**Saccharomyces cerevisiae CDC33 Eukaryotic translation initiation factor 4E [P07260]**

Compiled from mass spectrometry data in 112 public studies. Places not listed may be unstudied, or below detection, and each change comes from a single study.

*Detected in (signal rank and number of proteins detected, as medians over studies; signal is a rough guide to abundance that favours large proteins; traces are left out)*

cultured cells [no. 390 of 2800 (95 studies, middle half 280 to 480)]
meiotic cells [no. 380 of 2600 (1 study)]
colonies [no. 440 of 2500 (1 study)]

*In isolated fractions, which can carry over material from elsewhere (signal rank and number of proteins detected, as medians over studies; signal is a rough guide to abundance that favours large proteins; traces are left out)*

cultured cells, 78,000 g pellet [no. 150 of 2800 (1 study)]
cultured cells, 24,000 g pellet [no. 170 of 3400 (1 study)]
cultured cells, 12,000 g pellet [no. 190 of 3600 (1 study)]
cultured cells, polysome fraction F2 (disomes) [no. 100 of 920 (1 study)]
cultured cells, 6,000 g pellet [no. 210 of 4000 (1 study)]
cultured cells, polysome fraction F3 [no. 97 of 840 (1 study)]
cultured cells, insoluble fraction [no. 200 of 3000 (2 studies)]
cultured cells, polysome fraction F4 [no. 110 of 810 (1 study)]
cultured cells, 1,000 g pellet [no. 290 of 3900 (1 study)]
cultured cells, 3,000 g pellet [no. 290 of 3900 (1 study)]
cultured cells, monosome fraction F1 [no. 150 of 1000 (1 study)]
cultured cells, cytosol [no. 250 of 2600 (1 study)]
cultured cells, heavy polysome fraction F5 [no. 130 of 680 (1 study)]
cultured cells, nucleus [no. 330 of 3400 (2 studies, 200 to 470)]
cultured cells, soluble fraction [no. 310 of 2200 (4 studies, 240 to 560)]
cultured cells, vacuoles [no. 310 of 2100 (1 study)]
cultured cells, crude membranes [no. 700 of 3500 (1 study)]
cultured cells, chromatin [no. 800 of 4300 (2 studies, 450 to 1200)]
cultured cells, ribosomes [no. 560 of 1900 (1 study)]
cultured cells, mitochondria [no. 800 of 3000 (3 studies, 560 to 960)]

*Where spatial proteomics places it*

cytosol [yeast cells]

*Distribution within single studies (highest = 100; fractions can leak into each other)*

fractions of cultured cells: whole 100, crude membranes 73, ER membranes, Rtn1 immunoisolation 30, carbonate-washed membranes 30
fractions of cultured cells: 100 kDa filter retentate 100, 50 kDa filter retentate 75, 30 kDa filter retentate 38

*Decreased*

wild-type Saccharomyces cerevisiae cells grown in SCD medium | tunicamycin (4 h) vs untreated | 1.6× (n=4)
soluble fraction of Saccharomyces cerevisiae cultures | 37 °C for 30 min then recovery at 25 °C vs 25 °C | 1.7× (n=3)
BY4741 yeast cells | NatB catalytic subunit (naa20) knockout vs wild type, both in synthetic complete medium at 30 °C | 2× (n=4)

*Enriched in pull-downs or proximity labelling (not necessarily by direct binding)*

TAP-tag purifications from Saccharomyces cerevisiae cells vs total protein extract of Saccharomyces cerevisiae cells | Lsm1-TAP pull-down vs total extract | 6.3× (n=3)
TAP-tag purifications from Saccharomyces cerevisiae cells vs total protein extract of Saccharomyces cerevisiae cells | Pab1-TAP pull-down vs total extract | 19× (n=3)
anti-Myc pull-downs from Saccharomyces cerevisiae cells | Myc-tagged N-terminal deletion Stm1 pull-down vs control pull-down | 4.5× (n=3)

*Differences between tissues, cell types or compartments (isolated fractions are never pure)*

high-speed sedimentation fractions of cross-linked lysate of Saccharomyces cerevisiae cells expressing Myc-tagged Tpk3 | pellet vs supernatant fraction, unstressed | 12× lower (n=3)
Saccharomyces cerevisiae cells expressing Elo3 bait grown in SCD complete medium | Elo3-isolated ER membranes vs whole cell lysate | 2.8× lower (n=3)
Saccharomyces cerevisiae cells expressing Rtn1 bait grown in SCD complete medium | Rtn1-isolated ER membranes vs whole cell lysate | 2.7× lower (n=3)

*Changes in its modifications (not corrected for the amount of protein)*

S15 phosphorylation (P07260): Saccharomyces cerevisiae cells grown in SD medium | 8 days of starvation vs exponential growth, both untreated | 4.9× higher (n=3)
S15 phosphorylation (P07260): Saccharomyces cerevisiae cells grown in SD medium | heat shock vs exponential growth, both untreated | 3.1× higher (n=3)
S15 phosphorylation (P07260): Saccharomyces cerevisiae BY4741 cells | starvation vs exponential growth | 4.1× higher (n=2)
S28 phosphorylation (P07260): Saccharomyces cerevisiae cells grown in synthetic dextrose complete medium | rapamycin for 1 h vs untreated, in npr1 deletion cells | 1.5× higher (n=3)
S28 phosphorylation (P07260): Saccharomyces cerevisiae BY4741 cells | starvation vs exponential growth | 1.9× lower (n=2)
S30 phosphorylation (P07260): Saccharomyces cerevisiae cells grown in synthetic dextrose complete medium | rapamycin for 1 h vs untreated, in npr1 deletion cells | 4.2× higher (n=3)
S30 phosphorylation (P07260): Saccharomyces cerevisiae cells grown in SD medium | 8 days of starvation vs exponential growth, both untreated | 5.9× higher (n=3)
S30 phosphorylation (P07260): Saccharomyces cerevisiae wild-type cells grown in synthetic dextrose complete medium | nitrogen starvation vs exponential growth, wild type | 5.3× higher (n=6)
S30 phosphorylation (P07260): Saccharomyces cerevisiae BY4741 cells | starvation vs exponential growth | 3.4× higher (n=2)
T22 phosphorylation (P07260): Saccharomyces cerevisiae cells grown in SD medium | 8 days of starvation vs exponential growth, both untreated | 30× higher (n=3)
T22 phosphorylation (P07260): Saccharomyces cerevisiae cells grown in SD medium | heat shock vs exponential growth, both untreated | 5.6× higher (n=3)
T22 phosphorylation (P07260): Saccharomyces cerevisiae wild-type cells grown in synthetic dextrose complete medium | nitrogen starvation vs exponential growth, wild type | 1.6× lower (n=6)
T22 phosphorylation (P07260): Saccharomyces cerevisiae BY4741 cells | starvation vs exponential growth | 4.3× higher (n=2)